**Neurospora crassa Regulator of nonsense transcripts 1 homolog (2E4.130)**

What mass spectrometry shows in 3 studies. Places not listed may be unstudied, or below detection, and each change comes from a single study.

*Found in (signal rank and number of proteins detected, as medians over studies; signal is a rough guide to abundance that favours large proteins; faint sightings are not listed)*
mycelium	#1000 of 3600 (1 study)
cultured cells	#1300 of 3200 (2 studies, 1100 to 1500)
conidia	#2200 of 3600 (1 study)